Cavia porcellus Cu/Zn superoxide dismutase (SOD1)

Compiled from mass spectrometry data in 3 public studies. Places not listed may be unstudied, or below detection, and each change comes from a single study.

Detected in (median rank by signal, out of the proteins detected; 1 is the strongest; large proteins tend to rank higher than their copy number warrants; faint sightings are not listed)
* retina: #150 of 6600 (1 study)
* choroid: #240 of 6700 (1 study)
* cochlea: #120 of 1300 (1 study)
* sclera: #260 of 6100 (1 study)

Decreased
* aortic constriction plus isoproterenol heart failure vs sham control [left ventricle free wall of guinea pig hearts]: 1.4× (n=4)